**Amotl1, Angiomotin-like protein 1 in Mus musculus**

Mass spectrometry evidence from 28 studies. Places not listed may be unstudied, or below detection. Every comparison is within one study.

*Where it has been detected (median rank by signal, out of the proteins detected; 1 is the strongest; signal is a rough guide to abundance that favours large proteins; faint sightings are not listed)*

• hippocampal slice culture [no. 630 of 1800 (1 study)]
• muscle-tendon junction [no. 1800 of 3400 (1 study)]
• thalamus [no. 2900 of 8800 (1 study)]
• tendon [no. 2000 of 3600 (1 study)]
• lung fibroblasts [no. 3100 of 7100 (1 study)]
• mesangial cells [no. 2300 of 3500 (1 study)]
• glomerulus [no. 3400 of 7400 (2 studies, 2900 to 3800)]
• kidney glomerulus [no. 3700 of 8800 (1 study)]
• glomerular endothelial cells [no. 2500 of 4000 (1 study)]
• glomeruli [no. 4000 of 9700 (1 study)]
• embryonic fibroblasts [no. 4000 of 8900 (2 studies, 2300 to 5700)]
• heart [no. 3000 of 4900 (1 study)]
• striatum [no. 3900 of 7700 (2 studies, 3100 to 4700)]
• diaphragm [no. 3500 of 6100 (1 study)]
• spinal cord neural stem cells [no. 3600 of 5400 (1 study)]
• lung [no. 4700 of 8200 (2 studies, 3200 to 6100)]
• ML-1 cells [no. 4700 of 7000 (1 study)]
• IMG microglial cells [no. 5100 of 8100 (1 study)]
• subcutaneous adipose tissue [no. 5300 of 8700 (1 study)]
• visceral adipose tissue [no. 5400 of 8700 (1 study)]
• spinal cord stem cell cultures [no. 5100 of 7700 (1 study)]
• brain [no. 6100 of 9700 (2 studies, 5600 to 6600)]

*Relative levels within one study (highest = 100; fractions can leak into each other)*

• striatum 100, tectum 67, septum 41, olfactory bulb 34, down to cerebellum 27

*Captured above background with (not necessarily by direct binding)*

• astrocyte TurboID pull-down vs tdTomato control pull-down, both PBS-injected [streptavidin pull-downs of biotinylated proteins from cortex of adult mice with astrocyte-specific AAV expression]: quantified only in TurboID PBS (n=3)
• astrocyte TurboID pull-down vs tdTomato control pull-down, both LPS-injected [streptavidin pull-downs of biotinylated proteins from cortex of adult mice with astrocyte-specific AAV expression]: quantified only in TurboID LPS (n=3)
• astrocyte TurboID endfoot pull-down vs tdTomato control pull-down, both PBS-injected [streptavidin pull-downs of biotinylated proteins from isolated cortical blood vessels of adult mice with astrocyte-specific AAV expression]: quantified only in TurboID PBS (n=3)
• astrocyte TurboID endfoot pull-down vs tdTomato control pull-down, both LPS-injected [streptavidin pull-downs of biotinylated proteins from isolated cortical blood vessels of adult mice with astrocyte-specific AAV expression]: quantified only in TurboID LPS (n=3)
• BMAL1 pull-down vs control IgG [anti-BMAL1, anti-CLOCK and control IgG chromatin pull-downs from crosslinked nuclear extracts of kidney of adult C57BL/6N mice]: quantified only in Kidney BMAL1 (n=4)
• BMAL1 pull-down vs control IgG [anti-BMAL1, anti-CLOCK and control IgG chromatin pull-downs from crosslinked nuclear extracts of liver of adult C57BL/6N mice]: quantified only in Liver BMAL1 (n=4)
• PROX1 pull-down vs control IgG [anti-PROX1 and control IgG chromatin pull-downs from crosslinked nuclear extracts of liver of adult C57BL/6N mice]: quantified only in PROX1 (n=4)
• BMAL1 pull-down vs IgG control, ZT7 [chromatin immunoprecipitates from formaldehyde-crosslinked lung of C57BL/6N mice]: quantified only in BMAL1 ZT7 (n=3)
• BMAL1 pull-down vs control IgG [anti-BMAL1, anti-CLOCK and control IgG chromatin pull-downs from crosslinked nuclear extracts of lung of adult C57BL/6N mice]: quantified only in Lung BMAL1 (n=4)
• 3XFLAG-YAP pull-down vs 3XFLAG-Ruby pull-down [anti-FLAG pull-downs from conditionally immortalized mouse podocytes (hsMPs) expressing 3XFLAG-tagged protein]: quantified only in YAP bait (n=5)
• 3XFLAG-TAZ pull-down vs 3XFLAG-Ruby pull-down [anti-FLAG pull-downs from conditionally immortalized mouse podocytes (hsMPs) expressing 3XFLAG-tagged protein]: quantified only in TAZ bait (n=5)

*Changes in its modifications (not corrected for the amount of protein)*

• S253 phosphorylation (Q9D4H4): pilocarpine-induced status epilepticus vs mock treatment, both 24 h after, diazepam given to both [hippocampus of adult male C57BL/6N mice]: 1.4-fold higher (n=4)
• S334 phosphorylation (Q9D4H4): Fgfr2 lacking exon 18 overexpression vs GFP [mouse NMuMG mammary epithelial cells stably expressing the indicated construct]: quantified only in Fgfr2-dE18 (n=4)
• S334 phosphorylation (Q9D4H4): Fgfr2 lacking exon 18 vs full-length Fgfr2 [mouse NMuMG mammary epithelial cells stably expressing the indicated construct]: quantified only in Fgfr2-dE18 (n=4)
• S334 phosphorylation (Q9D4H4): Fgfr2 lacking exon 18 fused to Bicc1 vs full-length Fgfr2 fused to Bicc1 [mouse NMuMG mammary epithelial cells stably expressing the indicated construct]: 2.9-fold higher (n=3)
• S728 phosphorylation (Q9D4H4): insulin (100 nM, 10 min) vs no insulin, in control cells [mouse 3T3-L1 adipocytes differentiated in culture]: 1.7-fold lower (n=6)
• S728 phosphorylation (Q9D4H4): insulin (100 nM, 10 min) vs no insulin, in antimycin A-treated cells [mouse 3T3-L1 adipocytes differentiated in culture]: 1.5-fold lower (n=4)
• S728 phosphorylation (Q9D4H4): chronic insulin vs untreated, both insulin-stimulated [mouse 3T3-L1 adipocytes differentiated in culture]: 1.8-fold higher (n=4)
• S728 phosphorylation (Q9D4H4): dexamethasone vs untreated, both insulin-stimulated [mouse 3T3-L1 adipocytes differentiated in culture]: 4.9-fold higher (n=4)
• S728 phosphorylation (Q9D4H4): dexamethasone vs untreated, both unstimulated [mouse 3T3-L1 adipocytes differentiated in culture]: 2.6-fold higher (n=4)
• S731 phosphorylation (Q9D4H4): insulin (100 nM, 10 min) vs no insulin, in control cells [mouse 3T3-L1 adipocytes differentiated in culture]: 2-fold lower (n=6)
• S731 phosphorylation (Q9D4H4): Ybx1 shRNA knockdown vs non-targeting shRNA [mouse Ba/F3 pro-B cells expressing JAK2 V617F]: 2.4-fold lower (n=4)
• S804 phosphorylation (Q9D4H4): dexamethasone vs untreated, both insulin-stimulated [mouse 3T3-L1 adipocytes differentiated in culture]: 3-fold higher (n=4)
• S804 phosphorylation (Q9D4H4): dexamethasone vs untreated, both unstimulated [mouse 3T3-L1 adipocytes differentiated in culture]: 3-fold higher (n=4)
• S804 phosphorylation (Q9D4H4): Fgfr2 lacking exon 18 vs full-length Fgfr2 [mouse NMuMG mammary epithelial cells stably expressing the indicated construct]: 2.3-fold higher (n=4)
• S816 phosphorylation (Q9D4H4): insulin (100 nM, 10 min) vs no insulin, in control cells [mouse 3T3-L1 adipocytes differentiated in culture]: 2-fold lower (n=6)
• S816 phosphorylation (Q9D4H4): insulin (100 nM, 10 min) vs no insulin, in antimycin A-treated cells [mouse 3T3-L1 adipocytes differentiated in culture]: 1.6-fold lower (n=4)
• S816 phosphorylation (Q9D4H4): dexamethasone vs untreated, both insulin-stimulated [mouse 3T3-L1 adipocytes differentiated in culture]: 3.6-fold higher (n=4)
• S816 phosphorylation (Q9D4H4): dexamethasone vs untreated, both unstimulated [mouse 3T3-L1 adipocytes differentiated in culture]: 2.7-fold higher (n=4)
• S820 phosphorylation (Q9D4H4): insulin (100 nM, 10 min) vs no insulin, in control cells [mouse 3T3-L1 adipocytes differentiated in culture]: 1.6-fold lower (n=6)
• S820 phosphorylation (Q9D4H4): dexamethasone vs untreated, both insulin-stimulated [mouse 3T3-L1 adipocytes differentiated in culture]: 2-fold higher (n=4)
• S820 phosphorylation (Q9D4H4): antimycin A vs untreated, both insulin-stimulated [mouse 3T3-L1 adipocytes differentiated in culture]: 1.6-fold higher (n=4)
• S820 phosphorylation (Q9D4H4): dexamethasone vs untreated, both unstimulated [mouse 3T3-L1 adipocytes differentiated in culture]: 1.7-fold higher (n=4)
• S820 phosphorylation (Q9D4H4): pilocarpine-induced status epilepticus vs mock treatment, both 24 h after, diazepam given to both [hippocampus of adult male C57BL/6N mice]: 1.5-fold higher (n=4)
• S840 phosphorylation (Q9D4H4): dexamethasone vs untreated, both insulin-stimulated [mouse 3T3-L1 adipocytes differentiated in culture]: 2.7-fold higher (n=4)
• S840 phosphorylation (Q9D4H4): dexamethasone vs untreated, both unstimulated [mouse 3T3-L1 adipocytes differentiated in culture]: 2-fold higher (n=4)
• S916 and/or S918 phosphorylation (Q9D4H4): 450 mOsm/l medium vs 350 mOsm/l control, both at 37 °C [quiescent primary lung fibroblasts from mice, grown to confluence in culture]: 1.4-fold lower (n=2)
• S916 and/or S918 phosphorylation (Q9D4H4): 32 °C vs 37 °C, both in 350 mOsm/l medium [quiescent primary lung fibroblasts from mice, grown to confluence in culture]: 1.4-fold higher (n=2)
• S918 phosphorylation (Q9D4H4): insulin (100 nM, 10 min) vs no insulin, in MPQ-treated cells [mouse 3T3-L1 adipocytes differentiated in culture]: 2.3-fold lower (n=4)
• S918 phosphorylation (Q9D4H4): chronic insulin vs untreated, both insulin-stimulated [mouse 3T3-L1 adipocytes differentiated in culture]: 3.5-fold higher (n=4)
• S918 phosphorylation (Q9D4H4): dexamethasone vs untreated, both insulin-stimulated [mouse 3T3-L1 adipocytes differentiated in culture]: 3.5-fold higher (n=4)
• S918 phosphorylation (Q9D4H4): dexamethasone vs untreated, both unstimulated [mouse 3T3-L1 adipocytes differentiated in culture]: 2-fold higher (n=4)
• T812 phosphorylation (Q9D4H4): dexamethasone vs untreated, both insulin-stimulated [mouse 3T3-L1 adipocytes differentiated in culture]: 2.4-fold higher (n=4)
• T814 phosphorylation (Q9D4H4): dexamethasone vs untreated, both insulin-stimulated [mouse 3T3-L1 adipocytes differentiated in culture]: 5.7-fold higher (n=4)
• Y702 phosphotyrosine (Q9D4H4): Fgfr2 lacking exon 18 vs full-length Fgfr2 [mouse NMuMG mammary epithelial cells stably expressing the indicated construct]: quantified only in Fgfr2-dE18 (n=3)